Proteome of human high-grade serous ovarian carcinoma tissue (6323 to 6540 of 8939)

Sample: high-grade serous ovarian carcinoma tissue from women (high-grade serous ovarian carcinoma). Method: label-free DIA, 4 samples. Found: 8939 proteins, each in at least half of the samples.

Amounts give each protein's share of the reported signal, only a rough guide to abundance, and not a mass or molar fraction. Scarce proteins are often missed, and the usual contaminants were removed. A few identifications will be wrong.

gene,accession,protein,share (ppm),found in
CPM,P14384,Carboxypeptidase M,7.8,4/4
C6orf132,Q5T0Z8,Uncharacterized protein C6orf132,7.8,4/4
SLC41A3,Q96GZ6,Solute carrier family 41 member 3,7.8,4/4
SGTB,Q96EQ0,Small glutamine-rich tetratricopeptide repeat-containing protein beta,7.8,4/4
SMUG1,Q53HV7,Single-strand selective monofunctional uracil DNA glycosylase,7.8,3/4
UTP11,Q9Y3A2,Probable U3 small nucleolar RNA-associated protein 11,7.8,4/4
MAU2,Q9Y6X3,MAU2 chromatid cohesion factor homolog,7.8,4/4
RNF113A,O15541,E3 ubiquitin-protein ligase RNF113A,7.8,4/4
C6orf89,Q6UWU4,Bombesin receptor-activated protein C6orf89,7.8,4/4
CDH5,P33151,Cadherin-5,7.8,4/4
LRP10,Q7Z4F1,Low-density lipoprotein receptor-related protein 10,7.8,4/4
NEDD1,Q8NHV4,Protein NEDD1,7.8,4/4
CNOT6L,Q96LI5,CCR4-NOT transcription complex subunit 6-like,7.8,4/4
HLA-DQA1,P01909,"HLA class II histocompatibility antigen, DQ alpha 1 chain",7.8,3/4
PANX1,Q96RD7,Pannexin-1,7.8,3/4
CCDC91,Q7Z6B0,Coiled-coil domain-containing protein 91,7.8,4/4
CSAD,Q9Y600,Cysteine sulfinic acid decarboxylase,7.8,3/4
SLC29A3,Q9BZD2,Equilibrative nucleoside transporter 3,7.8,4/4
USP6NL,Q92738,USP6 N-terminal-like protein,7.8,4/4
TRABD,Q9H4I3,TraB domain-containing protein,7.8,4/4
ATR,Q13535,Serine/threonine-protein kinase ATR,7.8,4/4
GGT5,P36269,Glutathione hydrolase 5 proenzyme,7.8,4/4
ANKRD45,Q5TZF3,Ankyrin repeat domain-containing protein 45,7.7,3/4
ATP8B1,O43520,Phospholipid-transporting ATPase IC,7.7,4/4
ACBD6,Q9BR61,Acyl-CoA-binding domain-containing protein 6,7.7,4/4
NOS1AP,O75052,Carboxyl-terminal PDZ ligand of neuronal nitric oxide synthase protein,7.7,4/4
PHC3,Q8NDX5,Polyhomeotic-like protein 3,7.7,4/4
KIF3A,Q9Y496,Kinesin-like protein KIF3A,7.7,4/4
GFOD1,Q9NXC2,Glucose-fructose oxidoreductase domain-containing protein 1,7.7,4/4
CAMKK2,Q96RR4,Calcium/calmodulin-dependent protein kinase kinase 2,7.7,4/4
PLPP6,Q8IY26,Polyisoprenoid diphosphate/phosphate phosphohydrolase PLPP6,7.7,4/4
TMEM131,Q92545,Transmembrane protein 131,7.7,4/4
MAP3K4,Q9Y6R4,Mitogen-activated protein kinase kinase kinase 4,7.7,4/4
DNAJC21,Q5F1R6,DnaJ homolog subfamily C member 21,7.7,4/4
GPN3,Q9UHW5,GPN-loop GTPase 3,7.7,4/4
MPHOSPH10,O00566,U3 small nucleolar ribonucleoprotein protein MPP10,7.7,4/4
CRB2,Q5IJ48,Protein crumbs homolog 2,7.7,4/4
GTF2H3,Q13889,General transcription factor IIH subunit 3,7.7,4/4
GLMN,Q92990,Glomulin,7.7,4/4
SAMD4B,Q5PRF9,Protein Smaug homolog 2,7.7,4/4
FAM234A,Q9H0X4,Protein FAM234A,7.7,4/4
SP2,Q02086,Transcription factor Sp2,7.7,4/4
DCUN1D3,Q8IWE4,DCN1-like protein 3,7.7,4/4
TRIM4,Q9C037,E3 ubiquitin-protein ligase TRIM4,7.7,4/4
NUDT18,Q6ZVK8,8-oxo-dGDP phosphatase NUDT18,7.7,4/4
RAPGEF6,Q8TEU7,Rap guanine nucleotide exchange factor 6,7.6,4/4
PALMD,Q9NP74,Palmdelphin,7.6,4/4
THADA,Q6YHU6,tRNA (32-2'-O)-methyltransferase regulator THADA,7.6,4/4
FUT11,Q495W5,GDP-fucose protein O-fucosyltransferase 4,7.6,4/4
KCMF1,Q9P0J7,E3 ubiquitin-protein ligase KCMF1,7.6,4/4
TCTN3,Q6NUS6,Tectonic-3,7.6,4/4
DHRSX,Q8N5I4,Polyprenol dehydrogenase,7.6,4/4
CABIN1,Q9Y6J0,Calcineurin-binding protein cabin-1,7.6,4/4
ZDHHC3,Q9NYG2,Palmitoyltransferase ZDHHC3,7.6,4/4
KDM5A,P29375,Lysine-specific demethylase 5A,7.6,4/4
RNF25,Q96BH1,E3 ubiquitin-protein ligase RNF25,7.6,4/4
TASOR2,Q5VWN6,Protein TASOR 2,7.6,4/4
IMMP2L,Q96T52,Mitochondrial inner membrane protease subunit 2,7.6,3/4
BRIP1,Q9BX63,Fanconi anemia group J protein,7.6,2/4
PIP4P2,Q8N4L2,"Type 2 phosphatidylinositol 4,5-bisphosphate 4-phosphatase",7.6,4/4
NECTIN1,Q15223,Nectin-1,7.6,4/4
POGLUT2,Q6UW63,Protein O-glucosyltransferase 2,7.6,4/4
RNF121,Q9H920,E3 ubiquitin ligase RNF121,7.6,3/4
SLC5A6,Q9Y289,Sodium-dependent multivitamin transporter,7.6,4/4
PDSS2,Q86YH6,All trans-polyprenyl-diphosphate synthase PDSS2,7.6,4/4
HPS6,Q86YV9,BLOC-2 complex member HPS6,7.6,4/4
PAG1,Q9NWQ8,Phosphoprotein associated with glycosphingolipid-enriched microdomains 1,7.6,4/4
FAM117B,Q6P1L5,Protein FAM117B,7.6,4/4
TYW5,A2RUC4,tRNA wybutosine-synthesizing protein 5,7.6,4/4
ARFRP1,Q13795,ADP-ribosylation factor-related protein 1,7.6,4/4
RAB2B,Q8WUD1,Ras-related protein Rab-2B,7.6,4/4
TAPT1,Q6NXT6,Transmembrane anterior posterior transformation protein 1 homolog,7.6,4/4
ATG13,O75143,Autophagy-related protein 13,7.6,4/4
GON4L,Q3T8J9,GON-4-like protein,7.6,3/4
SLC28A3,Q9HAS3,Solute carrier family 28 member 3,7.6,3/4
TOM1L1,O75674,TOM1-like protein 1,7.6,4/4
BORCS7,Q96B45,BLOC-1-related complex subunit 7,7.6,4/4
IP6K1,Q92551,Inositol hexakisphosphate kinase 1,7.6,4/4
TEP1,Q99973,Telomerase protein component 1,7.6,4/4
SPATA13,Q96N96,Spermatogenesis-associated protein 13,7.5,4/4
RAB24,Q969Q5,Ras-related protein Rab-24,7.5,4/4
MAGI1,Q96QZ7,"Membrane-associated guanylate kinase, WW and PDZ domain-containing protein 1",7.5,4/4
YRDC,Q86U90,Threonylcarbamoyl-AMP synthase,7.5,4/4
PAM,P19021,Peptidyl-glycine alpha-amidating monooxygenase,7.5,4/4
CLDN7,O95471,Claudin-7,7.5,4/4
DPH6,Q7L8W6,Diphthine--ammonia ligase,7.5,4/4
LAIR1,Q6GTX8,Leukocyte-associated immunoglobulin-like receptor 1,7.5,3/4
ITM2C,Q9NQX7,Integral membrane protein 2C,7.5,4/4
TBP,P20226,TATA-box-binding protein,7.5,4/4
CCNT1,O60563,Cyclin-T1,7.5,4/4
PHYH,O14832,"Phytanoyl-CoA dioxygenase, peroxisomal",7.5,4/4
ARRDC1,Q8N5I2,Arrestin domain-containing protein 1,7.5,4/4
PTP4A2,Q12974,Protein tyrosine phosphatase type IVA 2,7.5,4/4
PIKFYVE,Q9Y2I7,1-phosphatidylinositol 3-phosphate 5-kinase,7.5,4/4
HELZ2,Q9BYK8,3'-5' exoribonuclease HELZ2,7.5,4/4
ZNHIT6,Q9NWK9,Box C/D snoRNA protein 1,7.5,3/4
REEP4,Q9H6H4,Receptor expression-enhancing protein 4,7.5,4/4
ATF1,P18846,Cyclic AMP-dependent transcription factor ATF-1,7.5,3/4
CTDNEP1,O95476,CTD nuclear envelope phosphatase 1,7.5,4/4
FZD2,Q14332,Frizzled-2,7.5,3/4
APOBEC3G,Q9HC16,DNA dC->dU-editing enzyme APOBEC-3G,7.5,4/4
RAB11FIP5,Q9BXF6,Rab11 family-interacting protein 5,7.5,4/4
MED7,O43513,Mediator of RNA polymerase II transcription subunit 7,7.5,4/4
PCDH7,O60245,Protocadherin-7,7.5,4/4
UBE2T,Q9NPD8,Ubiquitin-conjugating enzyme E2 T,7.5,4/4
CLIP2,Q9UDT6,CAP-Gly domain-containing linker protein 2,7.5,4/4
LRRC8D,Q7L1W4,Volume-regulated anion channel subunit LRRC8D,7.5,4/4
RNF220,Q5VTB9,E3 ubiquitin-protein ligase RNF220,7.5,4/4
SCAF8,Q9UPN6,SR-related and CTD-associated factor 8,7.5,4/4
SELENON,Q9NZV5,Selenoprotein N,7.5,4/4
ARB2A,Q8WUF8,Cotranscriptional regulator ARB2A,7.5,4/4
MAP3K2,Q9Y2U5,Mitogen-activated protein kinase kinase kinase 2,7.5,4/4
CHRNE,Q04844,Acetylcholine receptor subunit epsilon,7.5,2/4
SLC30A5,Q8TAD4,Proton-coupled zinc antiporter SLC30A5,7.5,4/4
EHBP1,Q8NDI1,EH domain-binding protein 1,7.5,4/4
SLC27A2,O14975,Long-chain fatty acid transport protein 2,7.4,4/4
TMEM35A,Q53FP2,Novel acetylcholine receptor chaperone,7.4,3/4
CHST14,Q8NCH0,Carbohydrate sulfotransferase 14,7.4,4/4
ZBTB11,O95625,Zinc finger and BTB domain-containing protein 11,7.4,3/4
KATNB1,Q9BVA0,Katanin p80 WD40 repeat-containing subunit B1,7.4,4/4
PTRH1,Q86Y79,Peptidyl-tRNA hydrolase,7.4,4/4
YPEL5,P62699,Protein yippee-like 5,7.4,4/4
MOB3B,Q86TA1,MOB kinase activator 3B,7.4,4/4
AQP1,P29972,Aquaporin-1,7.4,4/4
MTMR14,Q8NCE2,"Phosphatidylinositol-3,5-bisphosphate 3-phosphatase MTMR14",7.4,4/4
AATF,Q9NY61,Protein AATF,7.4,4/4
FAM120B,Q96EK7,Constitutive coactivator of peroxisome proliferator-activated receptor gamma,7.4,4/4
DCAF6,Q58WW2,DDB1- and CUL4-associated factor 6,7.4,4/4
STON2,Q8WXE9,Stonin-2,7.4,4/4
GALNT6,Q8NCL4,Polypeptide N-acetylgalactosaminyltransferase 6,7.4,4/4
ECT2,Q9H8V3,Protein ECT2,7.4,4/4
TUBB4A,P04350,Tubulin beta-4A chain,7.4,3/4
WDR74,Q6RFH5,WD repeat-containing protein 74,7.4,4/4
GDAP1,Q8TB36,Ganglioside-induced differentiation-associated protein 1,7.4,4/4
PYROXD2,Q8N2H3,Pyridine nucleotide-disulfide oxidoreductase domain-containing protein 2,7.4,4/4
INSR,P06213,Insulin receptor,7.4,4/4
ADGRL2,O95490,Adhesion G protein-coupled receptor L2,7.4,4/4
SRBD1,Q8N5C6,S1 RNA-binding domain-containing protein 1,7.4,4/4
TMUB2,Q71RG4,Transmembrane and ubiquitin-like domain-containing protein 2,7.4,4/4
SCAI,Q8N9R8,Protein SCAI,7.4,4/4
IFT70A,Q86WT1,Intraflagellar transport protein 70A,7.4,4/4
DAPK3,O43293,Death-associated protein kinase 3,7.4,4/4
C1orf52,Q8N6N3,UPF0690 protein C1orf52,7.4,4/4
TMPRSS4,Q9NRS4,Transmembrane protease serine 4,7.4,3/4
CT45A10,P0DMU9,Cancer/testis antigen family 45 member A10,7.3,3/4
DHRS3,O75911,Short-chain dehydrogenase/reductase 3,7.3,4/4
FBXO4,Q9UKT5,F-box only protein 4,7.3,4/4
TCAF2,A6NFQ2,TRPM8 channel-associated factor 2,7.3,3/4
CASC3,O15234,Protein CASC3,7.3,4/4
CYP4F11,Q9HBI6,Cytochrome P450 4F11,7.3,4/4
ANLN,Q9NQW6,Anillin,7.3,4/4
CRCP,O75575,DNA-directed RNA polymerase III subunit RPC9,7.3,3/4
CADM4,Q8NFZ8,Cell adhesion molecule 4,7.3,4/4
LUZP1,Q86V48,Leucine zipper protein 1,7.3,4/4
LIMCH1,Q9UPQ0,LIM and calponin homology domains-containing protein 1,7.3,4/4
PDZK1IP1,Q13113,PDZK1-interacting protein 1,7.3,3/4
ANKRD44,Q8N8A2,Serine/threonine-protein phosphatase 6 regulatory ankyrin repeat subunit B,7.3,4/4
ALS2,Q96Q42,Alsin,7.3,4/4
CHCHD5,Q9BSY4,Coiled-coil-helix-coiled-coil-helix domain-containing protein 5,7.3,4/4
PEX3,P56589,Peroxisomal biogenesis factor 3,7.3,4/4
TNIP1,Q15025,TNFAIP3-interacting protein 1,7.3,4/4
SH3YL1,Q96HL8,SH3 domain-containing YSC84-like protein 1,7.3,3/4
TYROBP,O43914,TYRO protein tyrosine kinase-binding protein,7.3,3/4
ELF1,P32519,ETS-related transcription factor Elf-1,7.3,4/4
NOP14,P78316,Nucleolar protein 14,7.3,4/4
TACC2,O95359,Transforming acidic coiled-coil-containing protein 2,7.3,4/4
HACD4,Q5VWC8,Very-long-chain (3R)-3-hydroxyacyl-CoA dehydratase 4,7.2,4/4
SNX29,Q8TEQ0,Sorting nexin-29,7.2,4/4
BORCS8,Q96FH0,BLOC-1-related complex subunit 8,7.2,4/4
L3MBTL2,Q969R5,Lethal(3)malignant brain tumor-like protein 2,7.2,3/4
R3HCC1,Q9Y3T6,R3H and coiled-coil domain-containing protein 1,7.2,4/4
MAP1A,P78559,Microtubule-associated protein 1A,7.2,4/4
SGPP1,Q9BX95,Sphingosine-1-phosphate phosphatase 1,7.2,4/4
IFI27,P40305,"Interferon alpha-inducible protein 27, mitochondrial",7.2,3/4
LRRC8A,Q8IWT6,Volume-regulated anion channel subunit LRRC8A,7.2,4/4
NCBP3,Q53F19,Nuclear cap-binding protein subunit 3,7.2,4/4
GEMIN7,Q9H840,Gem-associated protein 7,7.2,4/4
PDE3A,Q14432,"cGMP-inhibited 3',5'-cyclic phosphodiesterase 3A",7.2,4/4
OSCP1,Q8WVF1,Protein OSCP1,7.2,4/4
SPECC1,Q5M775,Cytospin-B,7.2,4/4
CORO2A,Q92828,Coronin-2A,7.2,4/4
C6orf120,Q7Z4R8,UPF0669 protein C6orf120,7.2,4/4
OSTM1,Q86WC4,Osteopetrosis-associated transmembrane protein 1,7.2,3/4
APH1A,Q96BI3,Gamma-secretase subunit APH-1A,7.2,4/4
TSPAN13,O95857,Tetraspanin-13,7.2,4/4
LTBP4,Q8N2S1,Latent-transforming growth factor beta-binding protein 4,7.2,4/4
MYO5A,Q9Y4I1,Unconventional myosin-Va,7.2,4/4
APBB2,Q92870,Amyloid beta precursor protein binding family B member 2,7.2,4/4
RELB,Q01201,Transcription factor RelB,7.2,4/4
HDAC4,P56524,Histone deacetylase 4,7.2,4/4
RASSF5,Q8WWW0,Ras association domain-containing protein 5,7.2,3/4
FAM210B,Q96KR6,"Protein FAM210B, mitochondrial",7.2,4/4
GINS3,Q9BRX5,DNA replication complex GINS protein PSF3,7.2,4/4
PCDHB2,Q9Y5E7,Protocadherin beta-2,7.2,3/4
TSPYL1,Q9H0U9,Testis-specific Y-encoded-like protein 1,7.2,4/4
SLC9A7,Q96T83,Sodium/hydrogen exchanger 7,7.2,3/4
MMRN1,Q13201,Multimerin-1,7.1,4/4
TBPL1,P62380,TATA box-binding protein-like 1,7.1,4/4
FAIM,Q9NVQ4,Fas apoptotic inhibitory molecule 1,7.1,4/4
MMP9,P14780,Matrix metalloproteinase-9,7.1,4/4
RCSD1,Q6JBY9,CapZ-interacting protein,7.1,4/4
IGKV1D-16,P01601,Immunoglobulin kappa variable 1D-16,7.1,4/4
DOCK4,Q8N1I0,Dedicator of cytokinesis protein 4,7.1,4/4
BRI3,O95415,Membrane protein BRI3,7.1,4/4
C9orf40,Q8IXQ3,Uncharacterized protein C9orf40,7.1,4/4
CROT,Q9UKG9,Peroxisomal carnitine O-octanoyltransferase,7.1,4/4
POMK,Q9H5K3,Protein O-mannose kinase,7.1,4/4
SELPLG,Q14242,P-selectin glycoprotein ligand 1,7.1,4/4
RBM19,Q9Y4C8,Probable RNA-binding protein 19,7.1,4/4
BRD9,Q9H8M2,Bromodomain-containing protein 9,7.1,4/4
LRCH4,O75427,Leucine-rich repeat and calponin homology domain-containing protein 4,7.1,4/4
PIK3AP1,Q6ZUJ8,Phosphoinositide 3-kinase adapter protein 1,7.1,4/4
SPEG,Q15772,Striated muscle preferentially expressed protein kinase,7.1,4/4
CENPV,Q7Z7K6,Centromere protein V,7.1,4/4
ZER1,Q7Z7L7,Protein zer-1 homolog,7.1,4/4
INTS6,Q9UL03,Integrator complex subunit 6,7.1,4/4
FGL2,Q14314,Fibroleukin,7.1,4/4
METTL5,Q9NRN9,rRNA N(6)-adenosine-methyltransferase METTL5,7.1,4/4